## Major royal jelly protein 1 (Mrjp1) in Apis mellifera

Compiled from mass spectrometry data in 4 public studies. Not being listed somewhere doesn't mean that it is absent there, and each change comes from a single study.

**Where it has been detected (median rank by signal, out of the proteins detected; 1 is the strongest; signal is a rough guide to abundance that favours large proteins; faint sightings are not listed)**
- antenna	no. 2 of 380 (1 study)
- venom	no. 21 of 250 (2 studies, 19 to 23)
- whole body	no. 170 of 1700 (1 study)